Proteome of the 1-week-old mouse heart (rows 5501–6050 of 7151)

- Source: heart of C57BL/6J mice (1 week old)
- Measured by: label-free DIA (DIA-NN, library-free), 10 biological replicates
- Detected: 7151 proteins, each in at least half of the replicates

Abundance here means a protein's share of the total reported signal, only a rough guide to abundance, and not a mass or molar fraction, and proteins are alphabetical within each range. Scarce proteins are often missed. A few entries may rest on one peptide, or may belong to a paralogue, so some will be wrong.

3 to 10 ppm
- Aacs
- Abhd18
- Abhd6
- Abi3
- Abitram
- Ablim2
- Acan
- Acot11
- Acsbg1
- Actr6
- Adam17
- Adat2
- Adcy5
- Agap3
- Aif1
- Akap10
- Akap8l
- Aktip
- Alcam
- Alg10b
- Alg9
- Alkbh7
- Alox5
- Ammecr1
- Amt
- Anapc7
- Ankh
- Ankrd44
- Anln
- Ano10
- Ap1g2
- Ap1s2
- Apaf1
- Apbb2
- Apom
- Arb2a
- Arhgap32
- Arl5a
- Armcx4
- Armt1
- Arnt
- Asap1
- Asb2
- Ascc1
- Ascc2
- Ascc3
- Atad2
- Atg9a
- Atl1
- Atxn3
- B3gat3
- B3glct
- Bag4
- Baiap2
- Baz1a
- Baz2b
- Bin2
- Bmp10
- Bmp2k
- Bms1
- Bptf
- Brd2
- Bsdc1
- Bysl
- Cacna2d2
- Camsap1
- Cant1
- Casp9
- Cbx4
- Ccdc121rt1
- Ccdc134
- Ccdc186
- Ccdc8
- Ccdc91
- Cdc42ep4
- Cdh11
- Cdk13
- Cdk7
- Cdkn2aipnl
- Cep41
- Cep43
- Cfap36
- Champ1
- Chd8
- Chtf18
- Cldnd1
- Cmss1
- Cmtm7
- Cnot11
- Cntnap3
- Coa8
- Commd5
- Crtc1
- Csnk1e
- Ctdspl2
- Ctif
- Ctss
- Cxxc1
- Daglb
- Dcaf1
- Dcaf5
- Dcun1d5
- Ddx41
- Dennd2b
- Dennd5b
- Derl2
- Dgka
- Dgkh
- Dhcr24
- Dhx16
- Dhx32
- Dicer1
- Dip2a
- Dmap1
- Dnajb5
- Dnajc17
- Dolk
- Dop1b
- Dpyd
- Dram2
- Dync2i2
- Edem3
- Eepd1
- Efhc2
- Ehmt1
- Elf2
- Elp5
- Eml3
- Engase
- Epha4
- Erbb2
- Erc2
- Ercc6l
- Esrrg
- Evi5l
- Exoc6b
- Ext2
- Eya3
- Fam171a2
- Fam210b
- Fbxo21
- Fbxw11
- Fchsd2
- Fgd5
- Fhip1b
- Fmnl1
- Focad
- Foxo1
- Fv1
- Gale
- Gas2
- Gas6
- Gba2
- Gfra2
- Ggact
- Ggcx
- Ghdc
- Gimap8
- Gimap9
- Gins1
- Gkap1
- Gna12
- Gnb5
- Gon7
- Gorab
- Gpatch11
- Gpatch8
- Gpld1
- Grb14
- Gspt2
- Gtf2h4
- Habp2
- Hacl1
- Heatr1
- Heatr5b
- Hells
- Heph
- Hgh1
- Hic2
- Hira
- Hirip3
- Hmg20a
- Hook1
- Hook2
- Hpf1
- Htra1
- Hykk
- Ifih1
- Ifngr1
- Ift22
- Ift25
- Igkv10-96
- Igkv14-111
- Igkv4-57
- Igkv6-13
- Igtp
- Iigp1
- Il10rb
- Il6st
- Imp3
- Inf2
- Inpp4a
- Ints10
- Ints2
- Ints5
- Ints8
- Ipo13
- Iqgap2
- Itfg2
- Itga2b
- Itga3
- Itgb4
- Itprid2
- Jmjd7
- Jph1
- Kalrn
- Kat7
- Katnal1
- Kbtbd2
- Kcnh7
- Kcp
- Kctd17
- Kiaa0319l
- Kif16b
- Kif3b
- Kin
- Klhdc4
- Klkb1
- Kptn
- Krtcap2
- Kti12
- Ldlrap1
- Leprotl1
- Lgals8
- Lipt1
- Litaf
- Lmtk2
- Lox
- Lpcat1
- Lrch3
- Lsm1
- Lss
- Ltbp1
- Ltbp3
- Ly6e
- Lyplal1
- Macrod2
- Man1a2
- Marveld1
- Mastl
- Mcc
- Mdn1
- Med1
- Med12
- Med30
- Mib1
- Mier1
- Mindy3
- Mkrn1
- Mlkl
- Mmp14
- Mphosph10
- Mrgbp
- Mroh1
- Mtcl2
- Mtmr1
- Mtmr12
- Mto1
- Mtss2
- Muc5ac
- Mycbp2
- Myot
- Naa40
- Nadsyn1
- Nagpa
- Nanp
- Natd1
- Nav1
- Ncapd3
- Nckipsd
- Ncs1
- Ndufaf6
- Neo1
- Neu1
- Nf1
- Nfam1
- Nhsl2
- Nme4
- Nme7
- Noa1
- Noc3l
- Nol4l
- Nol6
- Nop14
- Ntaq1
- Ntn1
- Nudt13
- Numbl
- Nusap1
- Oard1
- Ociad2
- Ogfod1
- Olfm1
- Otud7b
- Ovca2
- P10404 MLV-related proviral Env polyprotein
- Pank2
- Parp14
- Parp4
- Pax7
- Paxbp1
- Pcdhb14
- Pcdhgc3
- Pcf11
- Pcif1
- Pde4c
- Pdzd2
- Peak1
- Pet117
- Pex10
- Pex13
- Pgap1
- Phf14
- Phka2
- Phlda3
- Phospho2
- Phyhd1
- Pik3ca
- Pip5k1a
- Pithd1
- Pitpnm2
- Pja1
- Pkd2
- Pkd2l1
- Pla2g15
- Plcl2
- Plek
- Plpp7
- Plxna2
- Plxnb1
- Pm20d1
- Pola1
- Pold3
- Pole3
- Polr1d
- Pom121
- Pou2f1
- Ppan
- Ppargc1a
- Ppp1r9a
- Primpol
- Prkci
- Prkd3
- Prmt3
- Prox1
- Prpf18
- Prps1l1
- Ptar1
- Ptcd1
- Ptp4a2
- Ptp4a3
- Ptpn21
- Ptprd
- Pwp2
- Pxmp4
- Pycr1
- Pyurf
- Q5EBG8 Uncharacterized protein C1orf50 homolog
- Q80X32 UPF0461 protein C5orf24 homolog
- Q8K207 Uncharacterized protein C1orf21 homolog
- Q8R3Y5 Uncharacterized protein C19orf47 homolog
- Qtrt2
- Rab27b
- Rabepk
- Ralgapa1
- Ramac
- Rapgef1
- Rapgef2
- Rb1cc1
- Rbm28
- Rbms3
- Reck
- Reep1
- Rere
- Rexo4
- Rfc1
- Rgcc
- Rgs3
- Rhbdd2
- Rin3
- Ring1
- Riok3
- Riox2
- Ripor2
- Rmdn2
- Rnf207
- Rngtt
- Rpap1
- Rpp25l
- Rufy3
- Samd4b
- Samd9l
- Scaf1
- Scaf4
- Scai
- Scoc
- Selenos
- Sema4b
- Septin1
- Serpinb8
- Serpine2
- Setd1a
- Sft2d2
- Sgsh
- Sh3bp4
- Sh3pxd2a
- Shroom2
- Sidt2
- Slc12a9
- Slc1a5
- Slc25a17
- Slc25a32
- Slc27a3
- Slc28a2
- Slc33a1
- Slc35b1
- Slc35e1
- Slc38a10
- Slc4a7
- Slc7a6os
- Slc9a1
- Slfn9
- Smad1
- Smg1
- Smg6
- Smn1
- Snx8
- Soat1
- Sod3
- Sos1
- Sp100
- Sp3
- Spc24
- Spc25
- Spg21
- Srbd1
- Srd5a3
- Ssbp2
- Stau2
- Stk25
- Stk38l
- Sugp2
- Sulf2
- Sumf1
- Surf6
- Susd1
- Synrg
- Taf4
- Taf6
- Tagln3
- Tap1
- Tax1bp1
- Tbc1d10a
- Tbc1d23
- Tbcel
- Tbl3
- TCAIM
- Tcf12
- Tcn2
- Tdrd7
- Tdrkh
- Tek
- Tenm4
- Terf2ip
- Tex2
- Tfpi
- Tgfb1
- Tgfbr3
- Tgs1
- Thap11
- Timeless
- Timp3
- Tm4sf1
- Tma16
- Tmcc1
- Tmcc3
- Tmem135
- Tmem164
- Tmem167b
- Tmem205
- Tmem53
- Tmem87b
- Tp53rkb
- Tradd
- Trappc13
- Trav7-5
- Trim16
- Trip4
- Trmt6
- Trpv2
- Tspan14
- Tspan2
- Ttc9c
- Tusc3
- Tvp23b
- Twsg1
- Txlng
- Tyms
- Ube2j1
- Ube3b
- Ufsp1
- Uhrf2
- Upf2
- Uri1
- Usf1
- Usp16
- Usp48
- Utp15
- Utp18
- Utp4
- Utp6
- Vamp4
- Vash1
- Vhl
- Vps39
- Vps41
- Vps50
- Vwa1
- Wars2
- Wbp4
- Wdhd1
- Wdr3
- Wdr36
- Wdr4
- Wdr46
- Wdr70
- Wwox
- Xlr4a
- Ythdf2
- Zdhhc17
- Zdhhc19
- Zeb1
- Zeb2
- Zer1
- Zfx
- Zhx2
- Zmym2
- Znf622
- Znf830
- Zswim8